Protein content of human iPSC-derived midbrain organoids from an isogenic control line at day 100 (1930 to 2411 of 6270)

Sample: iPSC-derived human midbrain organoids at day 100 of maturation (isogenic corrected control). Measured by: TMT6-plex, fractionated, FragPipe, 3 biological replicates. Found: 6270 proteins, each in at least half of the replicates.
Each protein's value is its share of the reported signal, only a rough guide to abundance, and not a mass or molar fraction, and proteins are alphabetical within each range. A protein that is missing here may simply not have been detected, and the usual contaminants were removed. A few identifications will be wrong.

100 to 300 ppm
Gene name,Protein name
ATP6AP1,V-type proton ATPase subunit S1
RAB5C,Ras-related protein Rab-5C
SRPK2,SRSF protein kinase 2
SYVN1,E3 ubiquitin-protein ligase synoviolin
TRIO,Triple functional domain protein

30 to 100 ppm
Symbol,Protein
AAK1,AP2-associated protein kinase 1
AASDHPPT,L-aminoadipate-semialdehyde dehydrogenase-phosphopantetheinyl transferase
AASS,"Alpha-aminoadipic semialdehyde synthase, mitochondrial"
ABCA8,ABC-type organic anion transporter ABCA8
ABCF2,ATP-binding cassette sub-family F member 2
ABCF3,ATP-binding cassette sub-family F member 3
ABI1,Abl interactor 1
ACADM,"Medium-chain specific acyl-CoA dehydrogenase, mitochondrial"
ACOX1,Peroxisomal acyl-coenzyme A oxidase 1
ACSF2,"Medium-chain acyl-CoA ligase ACSF2, mitochondrial"
ACTC1,"Actin, alpha cardiac muscle 1"
ACTL6A,Actin-like protein 6A
ADAMTS3,A disintegrin and metalloproteinase with thrombospondin motifs 3
ADPRS,ADP-ribosylhydrolase ARH3
AFAP1L2,Actin filament-associated protein 1-like 2
AGO3,Protein argonaute-3
AKAP13,A-kinase anchor protein 13
AKR1C3,Aldo-keto reductase family 1 member C3
ALDH16A1,Aldehyde dehydrogenase family 16 member A1
AMPH,Amphiphysin
ANKMY2,Ankyrin repeat and MYND domain-containing protein 2
ANO6,Anoctamin-6
AP1B1,AP-1 complex subunit beta-1
AP1M1,AP-1 complex subunit mu-1
AP3B2,AP-3 complex subunit beta-2
APAF1,Apoptotic protease-activating factor 1
APLP2,Amyloid beta precursor like protein 2
APOL2,Apolipoprotein L2
APRT,Adenine phosphoribosyltransferase
ARFGAP1,ADP-ribosylation factor GTPase-activating protein 1
ARFGAP3,ADP-ribosylation factor GTPase-activating protein 3
ARFGEF2,Brefeldin A-inhibited guanine nucleotide-exchange protein 2
ARHGAP5,Rho GTPase-activating protein 5
ARHGEF11,Rho guanine nucleotide exchange factor 11
ARHGEF6,Rho guanine nucleotide exchange factor 6
ARL3,ADP-ribosylation factor-like protein 3
ARMCX1,Armadillo repeat-containing X-linked protein 1
ARMCX2,Armadillo repeat-containing X-linked protein 2
ARRB1,Beta-arrestin-1
ASCC3,Activating signal cointegrator 1 complex subunit 3
ASL,Argininosuccinate lyase
ATAD1,Outer mitochondrial transmembrane helix translocase
ATG16L1,Autophagy-related protein 16-1
ATP2A1,Sarcoplasmic/endoplasmic reticulum calcium ATPase 1
ATP5F1E,"ATP synthase F(1) complex subunit epsilon, mitochondrial"
ATP5MG,"ATP synthase F(0) complex subunit g, mitochondrial"
ATXN2,Ataxin-2
B3GAT3,Galactosylgalactosylxylosylprotein 3-beta-glucuronosyltransferase 3
BAZ1B,Tyrosine-protein kinase BAZ1B
BCAS1,Breast carcinoma-amplified sequence 1
BCAT2,"Branched-chain-amino-acid aminotransferase, mitochondrial"
BDH2,Dehydrogenase/reductase SDR family member 6
BMP8A,Bone morphogenetic protein 8A
BMPER,BMP-binding endothelial regulator protein
BTN3A3,Butyrophilin subfamily 3 member A3
C1QTNF4,Complement C1q tumor necrosis factor-related protein 4
C7orf25,UPF0415 protein C7orf25
CA2,Carbonic anhydrase 2
CACNA2D2,Voltage-dependent calcium channel subunit alpha-2/delta-2
CADM1,Cell adhesion molecule 1
CADM3,Cell adhesion molecule 3
CADM4,Cell adhesion molecule 4
CAMK2B,Calcium/calmodulin-dependent protein kinase type II subunit beta
CAPN6,Calpain-6
CAPNS1,Calpain small subunit 1
CAPZA2,F-actin-capping protein subunit alpha-2
CBFB,Core-binding factor subunit beta
CCDC22,Coiled-coil domain-containing protein 22
CD47,Leukocyte surface antigen CD47
CD55,Complement decay-accelerating factor
CD81,CD81 antigen
CDC42BPA,Serine/threonine-protein kinase MRCK alpha
CDC73,Parafibromin
CDH11,Cadherin-11
CDK16,Cyclin-dependent kinase 16
CDS2,Phosphatidate cytidylyltransferase 2
CGNL1,Cingulin-like protein 1
CHCHD6,MICOS complex subunit MIC25
CHERP,Calcium homeostasis endoplasmic reticulum protein
CHORDC1,Cysteine and histidine-rich domain-containing protein 1
CHPF,Chondroitin sulfate synthase 2
CLCC1,Chloride channel CLIC-like protein 1
CLCN3,H(+)/Cl(-) exchange transporter 3
CLCN7,H(+)/Cl(-) exchange transporter 7
CLUH,Clustered mitochondria protein homolog
CMTR1,Cap-specific mRNA (nucleoside-2'-O-)-methyltransferase 1
CNMD,Leukocyte cell-derived chemotaxin 1
CNPY2,Protein canopy homolog 2
CNPY3,Protein canopy homolog 3
COG4,Conserved oligomeric Golgi complex subunit 4
COG7,Conserved oligomeric Golgi complex subunit 7
COL19A1,Collagen alpha-1(XIX) chain
COMMD2,COMM domain-containing protein 2
COMT,Catechol O-methyltransferase
COPE,Coatomer subunit epsilon
COPS7A,COP9 signalosome complex subunit 7a
CORO2A,Coronin-2A
COX4I1,"Cytochrome c oxidase subunit 4 isoform 1, mitochondrial"
CPSF6,Cleavage and polyadenylation specificity factor subunit 6
CPT1A,"Carnitine O-palmitoyltransferase 1, liver isoform"
CRYM,Ketimine reductase mu-crystallin
CRYZ,Quinone oxidoreductase
CSNK2A1,Casein kinase II subunit alpha
CSRP1,Cysteine and glycine-rich protein 1
CSTF3,Cleavage stimulation factor subunit 3
CTHRC1,Collagen triple helix repeat-containing protein 1
CTR9,RNA polymerase-associated protein CTR9 homolog
CTSB,Cathepsin B
CUL4B,Cullin-4B
CUL7,Cullin-7
DAB2,Disabled homolog 2
DAZAP1,DAZ-associated protein 1
DCTN3,Dynactin subunit 3
DDAH2,Putative hydrolase DDAH2
DDI2,Protein DDI1 homolog 2
DDX27,Probable ATP-dependent RNA helicase DDX27
DDX41,Probable ATP-dependent RNA helicase DDX41
DHCR24,Delta(24)-sterol reductase
DHX16,Pre-mRNA-splicing factor ATP-dependent RNA helicase DHX16
DICER1,Endoribonuclease Dicer
DIP2C,Disco-interacting protein 2 homolog C
DIPK2A,Divergent protein kinase domain 2A
DIRAS2,GTP-binding protein Di-Ras2
DNAJC5,DnaJ homolog subfamily C member 5
DNMT1,DNA (cytosine-5)-methyltransferase 1
DNPH1,5-hydroxymethyl-dUMP N-hydrolase
DOCK11,Dedicator of cytokinesis protein 11
DRG1,Developmentally-regulated GTP-binding protein 1
DTD1,D-aminoacyl-tRNA deacylase 1
EBF3,Transcription factor COE3
ECI2,Enoyl-CoA delta isomerase 2
EEF1B2,Elongation factor 1-beta
EFEMP2,EGF-containing fibulin-like extracellular matrix protein 2
EFHD2,EF-hand domain-containing protein D2
EHBP1,EH domain-binding protein 1
EIF2A,Eukaryotic translation initiation factor 2A
EIF2B3,Translation initiation factor eIF2B subunit gamma
EIF2B4,Translation initiation factor eIF2B subunit delta
EIF3M,Eukaryotic translation initiation factor 3 subunit M
EIPR1,EARP and GARP complex-interacting protein 1
ELP1,Elongator complex protein 1
EML1,Echinoderm microtubule-associated protein-like 1
EML3,Echinoderm microtubule-associated protein-like 3
EPB41,Protein 4.1
EPHB2,Ephrin type-B receptor 2
EPHX2,Bifunctional epoxide hydrolase 2
ERAP1,Endoplasmic reticulum aminopeptidase 1
ERGIC3,Endoplasmic reticulum-Golgi intermediate compartment protein 3
ERLEC1,Endoplasmic reticulum lectin 1
EVL,Ena/VASP-like protein
EXOC1,Exocyst complex component 1
EXOC3,Exocyst complex component 3
EXOC4,Exocyst complex component 4
EXOC7,Exocyst complex component 7
EXOSC10,Exosome complex component 10
FAHD1,"Oxaloacetate tautomerase FAHD1, mitochondrial"
FAM114A2,Protein FAM114A2
FAM162A,Protein FAM162A
FBLN7,Fibulin-7
FBXO2,F-box only protein 2
FMR1,Fragile X messenger ribonucleoprotein 1
FNDC3A,Fibronectin type-III domain-containing protein 3A
FNTA,Protein farnesyltransferase/geranylgeranyltransferase type-1 subunit alpha
FOXK1,Forkhead box protein K1
FSD1L,FSD1-like protein
FUCA1,Tissue alpha-L-fucosidase
FUCA2,Plasma alpha-L-fucosidase
FXR2,RNA-binding protein FXR2
FYN,Tyrosine-protein kinase Fyn
GABARAP,Gamma-aminobutyric acid receptor-associated protein
GALM,Galactose mutarotase
GAS7,Growth arrest-specific protein 7
GASK1B,Golgi-associated kinase 1B
GBA1,Lysosomal acid glucosylceramidase
GCC2,GRIP and coiled-coil domain-containing protein 2
GFM1,"Elongation factor G, mitochondrial"
GGA1,ADP-ribosylation factor-binding protein GGA1
GGCX,Vitamin K-dependent gamma-carboxylase
GIGYF2,GRB10-interacting GYF protein 2
GIT2,ARF GTPase-activating protein GIT2
GLA,Alpha-galactosidase A
GLO1,Lactoylglutathione lyase
GM2A,Ganglioside GM2 activator
GNA11,Guanine nucleotide-binding protein subunit alpha-11
GNA13,Guanine nucleotide-binding protein subunit alpha-13
GNE,Bifunctional UDP-N-acetylglucosamine 2-epimerase/N-acetylmannosamine kinase
GOLM1,Golgi membrane protein 1
GOLPH3,Golgi phosphoprotein 3
GOPC,Golgi-associated PDZ and coiled-coil motif-containing protein
GPAA1,GPI-anchor transamidase component GPAA1
GPC1,Glypican-1
GPC2,Glypican-2
GPD1L,Glycerol-3-phosphate dehydrogenase 1-like protein
GPHN,Gephyrin
GPSM1,G-protein-signaling modulator 1
GPX8,Probable glutathione peroxidase 8
GRSF1,G-rich sequence factor 1
GSK3A,Glycogen synthase kinase-3 alpha
GTF3C1,General transcription factor 3C polypeptide 1
GTF3C4,General transcription factor 3C polypeptide 4
GTPBP1,GTP-binding protein 1
HAGH,"Hydroxyacylglutathione hydrolase, mitochondrial"
HBS1L,HBS1-like protein
HDHD2,Haloacid dehalogenase-like hydrolase domain-containing protein 2
HM13,Signal peptide peptidase
HMGA1,High mobility group protein HMG-I/HMG-Y
HSPA12B,Heat shock 70 kDa protein 12B
HSPA13,Heat shock 70 kDa protein 13
HSPA14,Heat shock 70 kDa protein 14
HTT,Huntingtin
IDE,Insulin-degrading enzyme
IDUA,Alpha-L-iduronidase
IFIT2,Interferon-induced protein with tetratricopeptide repeats 2
IMPA1,Inositol monophosphatase 1
INPP5F,Phosphatidylinositide phosphatase SAC2
ISG15,Ubiquitin-like protein ISG15
ISOC1,Isochorismatase domain-containing protein 1
ITIH5,Inter-alpha-trypsin inhibitor heavy chain H5
IWS1,Protein IWS1 homolog
KANK2,KN motif and ankyrin repeat domain-containing protein 2
KANK4,KN motif and ankyrin repeat domain-containing protein 4
KBTBD11,Kelch repeat and BTB domain-containing protein 11
KDSR,3-ketodihydrosphingosine reductase
KIAA1217,Sickle tail protein homolog
KIF13B,Kinesin-like protein KIF13B
KIF3B,Kinesin-like protein KIF3B
KRT8,"Keratin, type II cytoskeletal 8"
LAMP2,Lysosome-associated membrane glycoprotein 2
LMCD1,LIM and cysteine-rich domains protein 1
LRRC57,Leucine-rich repeat-containing protein 57
LYPLAL1,Lysophospholipase-like protein 1
LZTFL1,Leucine zipper transcription factor-like protein 1
MAG,Myelin-associated glycoprotein
MAN2C1,Alpha-mannosidase 2C1
MAP2K7,Dual specificity mitogen-activated protein kinase kinase 7
MAPK9,Mitogen-activated protein kinase 9
MARK2,Serine/threonine-protein kinase MARK2
MCM4,DNA replication licensing factor MCM4
MCM7,DNA replication licensing factor MCM7
MCTS1,Malignant T-cell-amplified sequence 1
MCU,"Calcium uniporter protein, mitochondrial"
ME3,"NADP-dependent malic enzyme, mitochondrial"
MEAK7,MTOR-associated protein MEAK7
MESD,LRP chaperone MESD
METAP1,Methionine aminopeptidase 1
MFAP1,Microfibrillar-associated protein 1
MIA,Melanoma-derived growth regulatory protein
MMP14,Matrix metalloproteinase-14
MON2,Protein MON2 homolog
MRE11,Double-strand break repair protein MRE11
MRPL38,Large ribosomal subunit protein mL38
MRPL39,Large ribosomal subunit protein mL39
MRPS15,Small ribosomal subunit protein uS15m
MRPS22,Small ribosomal subunit protein mS22
MRPS9,Small ribosomal subunit protein uS9m
MTA1,Metastasis-associated protein MTA1
MTARC2,Mitochondrial amidoxime reducing component 2
MTMR9,Myotubularin-related protein 9
MVD,Diphosphomevalonate decarboxylase
MYBPH,Myosin-binding protein H
MYL6,Myosin light polypeptide 6
MYO9B,Unconventional myosin-IXb
MYOM3,Myomesin-3
MYOT,Myotilin
NAPG,Gamma-soluble NSF attachment protein
NDUFA10,"NADH dehydrogenase [ubiquinone] 1 alpha subcomplex subunit 10, mitochondrial"
NDUFV1,"NADH dehydrogenase [ubiquinone] flavoprotein 1, mitochondrial"
NELFB,Negative elongation factor B
NEXN,Nexilin
NFKB1,Nuclear factor NF-kappa-B p105 subunit
NIBAN1,Protein Niban 1
NIPSNAP3A,Protein NipSnap homolog 3A
NIT1,Deaminated glutathione amidase
NIT2,Omega-amidase NIT2
NNMT,Nicotinamide N-methyltransferase
NPC1,NPC intracellular cholesterol transporter 1
NPC2,NPC intracellular cholesterol transporter 2
NPR3,Atrial natriuretic peptide receptor 3
NR2F2,COUP transcription factor 2
NRP2,Neuropilin-2
NRXN1,Neurexin-1
NT5C2,Cytosolic purine 5'-nucleotidase
NT5DC2,5'-nucleotidase domain-containing protein 2
NUDCD1,NudC domain-containing protein 1
NUDT5,ADP-sugar pyrophosphatase
NUFIP2,FMR1-interacting protein NUFIP2
NUP210,Nuclear pore membrane glycoprotein 210
NUP54,Nucleoporin p54
NUP88,Nuclear pore complex protein Nup88
ODR4,Protein odr-4 homolog
OGT,UDP-N-acetylglucosamine--peptide N-acetylglucosaminyltransferase 110 kDa subunit
OSBPL1A,Oxysterol-binding protein-related protein 1
PABPN1,Polyadenylate-binding protein 2
PACSIN3,Protein kinase C and casein kinase substrate in neurons protein 3
PADI2,Protein-arginine deiminase type-2
PAFAH1B2,Platelet-activating factor acetylhydrolase IB subunit alpha2
PAK1,Serine/threonine-protein kinase PAK 1
PALS2,Protein PALS2
PARVA,Alpha-parvin
PCBP2,Poly(rC)-binding protein 2
PCLO,Protein piccolo
PCM1,Pericentriolar material 1 protein
PCNP,PEST proteolytic signal-containing nuclear protein
PCOLCE,Procollagen C-endopeptidase enhancer 1
PDGFRB,Platelet-derived growth factor receptor beta
PDHX,"Pyruvate dehydrogenase protein X component, mitochondrial"
PDK3,"[Pyruvate dehydrogenase (acetyl-transferring)] kinase isozyme 3, mitochondrial"
PDS5A,Sister chromatid cohesion protein PDS5 homolog A
PDXDC1,Pyridoxal-dependent decarboxylase domain-containing protein 1
PGAP1,GPI inositol-deacylase
PGM5,Phosphoglucomutase-like protein 5
PHF5A,PHD finger-like domain-containing protein 5A
PI4KA,Phosphatidylinositol 4-kinase alpha
PIGT,GPI-anchor transamidase component PIGT
PIP4K2B,Phosphatidylinositol 5-phosphate 4-kinase type-2 beta
PITPNC1,Cytoplasmic phosphatidylinositol transfer protein 1
PKN2,Serine/threonine-protein kinase N2
PLEKHA5,Pleckstrin homology domain-containing family A member 5
PLRG1,Pleiotropic regulator 1
PMVK,Phosphomevalonate kinase
POGLUT1,Protein O-glucosyltransferase 1
POGZ,Pogo transposable element with ZNF domain
POLR2E,"DNA-directed RNA polymerases I, II, and III subunit RPABC1"
PPFIBP1,Liprin-beta-1
PPIF,"Peptidyl-prolyl cis-trans isomerase F, mitochondrial"
PPL,Periplakin
PPME1,Protein phosphatase methylesterase 1
PPP1R21,Protein phosphatase 1 regulatory subunit 21
PPP2R5D,Serine/threonine-protein phosphatase 2A 56 kDa regulatory subunit delta isoform
PRKCE,Protein kinase C epsilon type
PRRC2A,Protein PRRC2A
PRUNE2,Protein prune homolog 2
PSAP,Prosaposin
PSMA5,Proteasome subunit alpha type-5
PSMB6,Proteasome subunit beta type-6
PSMB8,Proteasome subunit beta type-8
PSMD10,26S proteasome non-ATPase regulatory subunit 10
PSME3,Proteasome activator complex subunit 3
PTBP2,Polypyrimidine tract-binding protein 2
PTGR2,Prostaglandin reductase 2
PTPRS,Receptor-type tyrosine-protein phosphatase S
PXN,Paxillin
RAB3A,Ras-related protein Rab-3A
RAB3IL1,Guanine nucleotide exchange factor for Rab-3A
RAB5B,Ras-related protein Rab-5B
RAB8B,Ras-related protein Rab-8B
RAD23A,UV excision repair protein RAD23 homolog A
RAE1,mRNA export factor RAE1
RANBP6,Ran-binding protein 6
RANGAP1,Ran GTPase-activating protein 1
RAP2B,Ras-related protein Rap-2b
RASA2,Ras GTPase-activating protein 2
RBM22,Pre-mRNA-splicing factor RBM22
RCC1,Regulator of chromosome condensation
REEP1,Receptor expression-enhancing protein 1
RFC4,Replication factor C subunit 4
RHOT1,Mitochondrial Rho GTPase 1
RILPL1,RILP-like protein 1
RMDN3,Regulator of microtubule dynamics protein 3
RNF213,E3 ubiquitin-protein ligase RNF213
ROBO1,Roundabout homolog 1
RPF2,Ribosome production factor 2 homolog
RPL22,Large ribosomal subunit protein eL22
RPL27A,Large ribosomal subunit protein uL15
RPS15,Small ribosomal subunit protein uS19
RRAGA,Ras-related GTP-binding protein A
RRAS2,Ras-related protein R-Ras2
RRP12,RRP12-like protein
RRP9,U3 small nucleolar RNA-interacting protein 2
RTN3,Reticulon-3
RUFY1,RUN and FYVE domain-containing protein 1
RYR1,Ryanodine receptor 1
SACS,Sacsin
SAFB2,Scaffold attachment factor B2
SAR1A,Small COPII coat GTPase SAR1A
SARM1,NAD(+) hydrolase SARM1
SCAF4,SR-related and CTD-associated factor 4
SCN9A,Sodium channel protein type 9 subunit alpha
SCYL2,SCY1-like protein 2
SDAD1,Protein SDA1 homolog
SDK2,Protein sidekick-2
SEC63,Translocation protein SEC63 homolog
SEPTIN6,Septin-6
SFXN3,Sideroflexin-3
SH3BGRL,Adapter SH3BGRL
SH3BGRL3,SH3 domain-binding glutamic acid-rich-like protein 3
SH3GLB1,Endophilin-B1
SIAE,Sialate O-acetylesterase
SIN3A,Paired amphipathic helix protein Sin3a
SKIC2,Superkiller complex protein 2
SLC1A4,Neutral amino acid transporter A
SLC25A20,Mitochondrial carnitine/acylcarnitine carrier protein
SLC30A9,"Proton-coupled zinc antiporter SLC30A9, mitochondrial"
SLC34A3,Sodium-dependent phosphate transport protein 2C
SLFN5,Schlafen family member 5
SLTM,SAFB-like transcription modulator
SNAP91,Clathrin coat assembly protein AP180
SNRNP40,U5 small nuclear ribonucleoprotein 40 kDa protein
SNRPB2,U2 small nuclear ribonucleoprotein B''
SNU13,NHP2-like protein 1
SNX4,Sorting nexin-4
SPG7,Mitochondrial inner membrane m-AAA protease component paraplegin
SRC,Proto-oncogene tyrosine-protein kinase Src
SRM,Spermidine synthase
SRP9,Signal recognition particle 9 kDa protein
SRPRB,Signal recognition particle receptor subunit beta
SRSF10,Serine/arginine-rich splicing factor 10
STAU1,Double-stranded RNA-binding protein Staufen homolog 1
STIM1,Stromal interaction molecule 1
STK10,Serine/threonine-protein kinase 10
STK38L,Serine/threonine-protein kinase 38-like
STK39,STE20/SPS1-related proline-alanine-rich protein kinase
SUMO1,Small ubiquitin-related modifier 1
SUPT6H,Transcription elongation factor SPT6
SURF4,Surfeit locus protein 4
SYN1,Synapsin-1
SYNE2,Nesprin-2
SYNE3,Nesprin-3
SYNPO2,Synaptopodin-2
SYT1,Synaptotagmin-1
TACC1,Transforming acidic coiled-coil-containing protein 1
TAOK1,Serine/threonine-protein kinase TAO1
TBC1D15,TBC1 domain family member 15
TBCE,Tubulin-specific chaperone E
TBL3,Transducin beta-like protein 3
TCEAL4,Transcription elongation factor A protein-like 4
TENT5C,Terminal nucleotidyltransferase 5C
THBS2,Thrombospondin-2
THSD7A,Thrombospondin type-1 domain-containing protein 7A
TIAL1,Nucleolysin TIAR
TIMM50,Mitochondrial import inner membrane translocase subunit TIM50
TM9SF2,Transmembrane 9 superfamily member 2
TMEFF1,Tomoregulin-1
TMLHE,"Trimethyllysine dioxygenase, mitochondrial"
TMTC3,Protein O-mannosyl-transferase TMTC3
TNFRSF11B,Tumor necrosis factor receptor superfamily member 11B
TNPO2,Transportin-2
TOMM34,Mitochondrial import receptor subunit TOM34
TOP2A,DNA topoisomerase 2-alpha
TP53I3,Quinone oxidoreductase PIG3
TPST1,Protein-tyrosine sulfotransferase 1
TRAF2,TNF receptor-associated factor 2
TRMT10C,tRNA methyltransferase 10 homolog C
TSFM,"Elongation factor Ts, mitochondrial"
TTC9,Tetratricopeptide repeat protein 9A
TTLL12,Tubulin--tyrosine ligase-like protein 12
TUBG1,Tubulin gamma-1 chain
TXNL1,Thioredoxin-like protein 1
U2SURP,U2 snRNP-associated SURP motif-containing protein
UBE2N,Ubiquitin-conjugating enzyme E2 N
UBE2Z,Ubiquitin-conjugating enzyme E2 Z
UBXN4,UBX domain-containing protein 4
UBXN7,UBX domain-containing protein 7
UCHL5,Ubiquitin carboxyl-terminal hydrolase isozyme L5
USP11,Ubiquitin carboxyl-terminal hydrolase 11
USP39,Ubiquitin carboxyl-terminal hydrolase 39
VAC14,Protein VAC14 homolog
VPS18,Vacuolar protein sorting-associated protein 18 homolog
VPS36,Vacuolar protein-sorting-associated protein 36
WASHC2C,WASH complex subunit 2C
WASHC4,WASH complex subunit 4
WBP11,WW domain-binding protein 11
WDR12,Ribosome biogenesis protein WDR12
WDR47,WD repeat-containing protein 47
WDR82,WD repeat-containing protein 82
WDR91,WD repeat-containing protein 91
WFS1,Wolframin
WNT1,Proto-oncogene Wnt-1
XRCC1,DNA repair protein XRCC1
XRN2,5'-3' exoribonuclease 2
YARS2,"Tyrosine--tRNA ligase, mitochondrial"
YTHDF3,YTH domain-containing family protein 3
ZC3HAV1,Zinc finger CCCH-type antiviral protein 1
ZC3HAV1L,Zinc finger CCCH-type antiviral protein 1-like
ZNF346,Zinc finger protein 346
ZRANB2,Zinc finger Ran-binding domain-containing protein 2
ZZEF1,Zinc finger ZZ-type and EF-hand domain-containing protein 1